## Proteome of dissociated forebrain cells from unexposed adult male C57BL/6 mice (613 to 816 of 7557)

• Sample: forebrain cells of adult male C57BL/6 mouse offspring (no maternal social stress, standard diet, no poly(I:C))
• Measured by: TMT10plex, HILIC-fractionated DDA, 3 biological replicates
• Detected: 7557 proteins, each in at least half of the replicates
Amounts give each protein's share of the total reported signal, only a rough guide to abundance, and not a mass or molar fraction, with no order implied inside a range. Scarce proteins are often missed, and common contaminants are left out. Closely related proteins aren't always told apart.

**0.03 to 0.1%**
gene,name
Acaa1a/Acaa1b,"3-ketoacyl-CoA thiolase A, peroxisomal"
Acad8,"Isobutyryl-CoA dehydrogenase, mitochondrial"
Acads,"Short-chain specific acyl-CoA dehydrogenase, mitochondrial"
Acin1,Apoptotic chromatin condensation inducer in the nucleus
Acot7,Cytosolic acyl coenzyme A thioester hydrolase
Acot9/Acot10,"Acyl-coenzyme A thioesterase 9, mitochondrial"
Actr3,Actin-related protein 3
Add1,Alpha-adducin
Afg3l2,Mitochondrial inner membrane m-AAA protease component AFG3L2
Ak1,Adenylate kinase isoenzyme 1
Akap12,A-kinase anchor protein 12
Aldh1a1,Aldehyde dehydrogenase 1A1
Amph,Amphiphysin
Anxa4,Annexin A4
Ap1m1,AP-1 complex subunit mu-1
Ap2b1,AP-2 complex subunit beta
Apmap,Adipocyte plasma membrane-associated protein
Aqp4,Aquaporin-4
Arpc4,Actin-related protein 2/3 complex subunit 4
Arpc5,Actin-related protein 2/3 complex subunit 5
Aspa,Aspartoacylase
Asrgl1,Isoaspartyl peptidase/L-asparaginase
Atl3,Atlastin-3
Atp2b3,Calcium-transporting ATPase
Atp6v1c1,V-type proton ATPase subunit C 1
Atp6v1h,V-type proton ATPase subunit H
Blvra,Biliverdin reductase A
Bpnt1,"3'(2'),5'-bisphosphate nucleotidase 1"
C1qbp,"Complement component 1 Q subcomponent-binding protein, mitochondrial"
Ca2,Carbonic anhydrase 2
Cab39,Calcium-binding protein 39
Calu,Calumenin
Cap1,Adenylyl cyclase-associated protein 1
Capza2,F-actin-capping protein subunit alpha-2
Cars1,"Cysteine--tRNA ligase, cytoplasmic"
Cbx3,Chromobox protein homolog 3
Ccar1,Cell division cycle and apoptosis regulator protein 1
Cd2ap,CD2-associated protein
Cdc42bpb,Serine/threonine-protein kinase MRCK beta
Cgnl1,Cingulin-like protein 1
Ckmt1,"Creatine kinase U-type, mitochondrial"
Clic4,Chloride intracellular channel protein 4
Cobll1,Cordon-bleu protein-like 1
Cpt2,"Carnitine O-palmitoyltransferase 2, mitochondrial"
Cul3,Cullin-3
Cul5,Cullin-5
Cyrib,CYFIP-related Rac1 interactor B
Dbt,"Lipoamide acyltransferase component of branched-chain alpha-keto acid dehydrogenase complex, mitochondrial"
Dcps,m7GpppX diphosphatase
Ddost,Dolichyl-diphosphooligosaccharide--protein glycosyltransferase 48 kDa subunit
Ddx19a,ATP-dependent RNA helicase DDX19A
Ddx46,Probable ATP-dependent RNA helicase DDX46
Dek,Protein DEK
Dhx15,ATP-dependent RNA helicase DHX15
Dlg1,Disks large homolog 1
Dock1,Dedicator of cytokinesis protein 1
Dock2,Dedicator of cytokinesis protein 2
Dpp3,Dipeptidyl peptidase 3
Dpysl3,Dihydropyrimidinase-related protein 3
Dync1i2,Cytoplasmic dynein 1 intermediate chain 2
Dync1li1,Cytoplasmic dynein 1 light intermediate chain 1
Efhd2,EF-hand domain-containing protein D2
Eif2s2,Eukaryotic translation initiation factor 2 subunit 2
Eif3c,Eukaryotic translation initiation factor 3 subunit C
Eif3l,Eukaryotic translation initiation factor 3 subunit L
Eif4b,Eukaryotic translation initiation factor 4B
Elavl1,ELAV-like protein 1
Emc1,ER membrane protein complex subunit 1
Epb41l1,Band 4.1-like protein 1
Epdr1,Mammalian ependymin-related protein 1
Eps15,Epidermal growth factor receptor substrate 15
Erap1,Endoplasmic reticulum aminopeptidase 1
Esyt2,Extended synaptotagmin-2
Fermt2,Fermitin family homolog 2
Gars1,Glycine--tRNA ligase
Gda,Guanine deaminase
Gk,Glycerol kinase
Gltp,Glycolipid transfer protein
Gna11,Guanine nucleotide-binding protein subunit alpha-11
H1-2,Histone H1.2
Hacd3,Very-long-chain (3R)-3-hydroxyacyl-CoA dehydratase 3
Hcfc1,Host cell factor 1
Hibch,"3-hydroxyisobutyryl-CoA hydrolase, mitochondrial"
Hnrnpa1,Heterogeneous nuclear ribonucleoprotein A1
Hnrnpl,Heterogeneous nuclear ribonucleoprotein L
Hsd17b10,3-hydroxyacyl-CoA dehydrogenase type-2
Hsd17b11,Estradiol 17-beta-dehydrogenase 11
Huwe1,E3 ubiquitin-protein ligase HUWE1
Ide,Insulin-degrading enzyme
Ilf2,Interleukin enhancer-binding factor 2
Impa1,Inositol monophosphatase 1
Itsn1,Intersectin-1
Kctd12,BTB/POZ domain-containing protein KCTD12
Khdrbs1,"KH domain-containing, RNA-binding, signal transduction-associated protein 1"
Kif21a,Kinesin-like protein KIF21A
Kpna3,Importin subunit alpha-4
Lama5,Laminin subunit alpha-5
Lamb1,Laminin subunit beta-1
Lbr,Delta(14)-sterol reductase LBR
Lima1,LIM domain and actin-binding protein 1
Mag,Myelin-associated glycoprotein
Magoh,Protein mago nashi homolog
Mapre1,Microtubule-associated protein RP/EB family member 1
Mia3,Transport and Golgi organization protein 1 homolog
Mog,Myelin-oligodendrocyte glycoprotein
Mvp,Major vault protein
Ndufs2,"NADH dehydrogenase [ubiquinone] iron-sulfur protein 2, mitochondrial"
Ndufs4,"NADH dehydrogenase [ubiquinone] iron-sulfur protein 4, mitochondrial"
Ndufv2,"NADH dehydrogenase [ubiquinone] flavoprotein 2, mitochondrial"
Nherf2,Na(+)/H(+) exchange regulatory cofactor NHE-RF2
Nid1,Nidogen-1
Nono,Non-POU domain-containing octamer-binding protein
Npm1,Nucleophosmin
Nucb1,Nucleobindin-1
Nup205,Nucleoporin 205
Nup98,Nuclear pore complex protein Nup98-Nup96
Oat,"Ornithine aminotransferase, mitochondrial"
Pa2g4,Proliferation-associated protein 2G4
Pacsin1,Protein kinase C and casein kinase substrate in neurons protein 1
Pafah1b1,Platelet-activating factor acetylhydrolase IB subunit beta
Paics,Bifunctional phosphoribosylaminoimidazole carboxylase/phosphoribosylaminoimidazole succinocarboxamide synthetase
Pak2,Serine/threonine-protein kinase PAK 2
Pals2,Protein PALS2
Parp1,Poly [ADP-ribose] polymerase 1
Pclo,Protein piccolo
Pdhb,"Pyruvate dehydrogenase E1 component subunit beta, mitochondrial"
Pfkl,"ATP-dependent 6-phosphofructokinase, liver type"
Pi4ka,Phosphatidylinositol 4-kinase alpha
Picalm,Phosphatidylinositol-binding clathrin assembly protein
Pitrm1,"Presequence protease, mitochondrial"
Plcl1,Inactive phospholipase C-like protein 1
Ppa1,Inorganic pyrophosphatase
Ppp1ca,Serine/threonine-protein phosphatase PP1-alpha catalytic subunit
Ppp1r12a,Protein phosphatase 1 regulatory subunit 12A
Ppp2r2a,Serine/threonine-protein phosphatase 2A 55 kDa regulatory subunit B alpha isoform
Prdx4,Peroxiredoxin-4
Prep,Prolyl endopeptidase
Prpf6,Pre-mRNA-processing factor 6
Psma7,Proteasome subunit alpha type-7
Psmc1,26S proteasome regulatory subunit 4
Psmc2,26S proteasome regulatory subunit 7
Psmd12,26S proteasome non-ATPase regulatory subunit 12
Psmd2,26S proteasome non-ATPase regulatory subunit 2
Psmd3,26S proteasome non-ATPase regulatory subunit 3
Ptms,Parathymosin
Puf60,Poly(U)-binding-splicing factor PUF60
Rars1,"Arginine--tRNA ligase, cytoplasmic"
Rcn2,Reticulocalbin-2
Rnpep,Aminopeptidase B
Rpl11,Large ribosomal subunit protein uL5
Rpl12,Large ribosomal subunit protein uL11
Rpl15,Large ribosomal subunit protein eL15
Rpl18,Large ribosomal subunit protein eL18
Rplp2,Large ribosomal subunit protein P2
Rps18,Small ribosomal subunit protein uS13
Rps2,Small ribosomal subunit protein uS5
Rpsa,Small ribosomal subunit protein uS2
Rras,Ras-related protein R-Ras
Rsph4a,Radial spoke head protein 4 homolog A
Rtcb,RNA-splicing ligase RtcB homolog
Sacm1l,Phosphatidylinositol-3-phosphatase SAC1
Sae1,SUMO-activating enzyme subunit 1
Sars1,"Serine--tRNA ligase, cytoplasmic"
Scp2,Sterol carrier protein 2
Septin4,Septin-4
Septin5,Septin
Septin7,Septin-7
Septin9,Septin-9
Serbp1,SERPINE1 mRNA-binding protein 1
Serpinb6,Serpin B6
Sf3a3,Splicing factor 3A subunit 3
Sh3gl2,Endophilin-A1
Slc1a2,Excitatory amino acid transporter 2
Slc4a10,Sodium-driven chloride bicarbonate exchanger
Slk,STE20-like serine/threonine-protein kinase
Snap91,Clathrin coat assembly protein AP180
Snca,Alpha-synuclein
Snx3,Sorting nexin-3
Spag9,C-Jun-amino-terminal kinase-interacting protein 4
Sptb,"Spectrin beta chain, erythrocytic"
Srgap2,SLIT-ROBO Rho GTPase-activating protein 2
Srp72,Signal recognition particle subunit SRP72
Srrt,Serrate RNA effector molecule homolog
Stag2,Cohesin subunit SA-2
Stt3a,Dolichyl-diphosphooligosaccharide--protein glycosyltransferase subunit STT3A
Tagln2,Transgelin-2
Tcof1,Treacle protein
Tcp1,T-complex protein 1 subunit alpha
Tf,Serotransferrin
Tjp2,Tight junction protein 2
Tmod2,Tropomodulin-2
Tmx2,Thioredoxin-related transmembrane protein 2
Top1,DNA topoisomerase 1
Tpp2,Tripeptidyl-peptidase 2
Trap1,"Heat shock protein 75 kDa, mitochondrial"
Tsga10,Testis-specific gene 10 protein
Tuba4a,Tubulin alpha-4A chain
Ube2n,Ubiquitin-conjugating enzyme E2 N
Vars1,Valine--tRNA ligase
Vat1,Synaptic vesicle membrane protein VAT-1 homolog
Vsnl1,Visinin-like protein 1
Xdh,Xanthine dehydrogenase/oxidase
Yars1,"Tyrosine--tRNA ligase, cytoplasmic"
Ywhag,14-3-3 protein gamma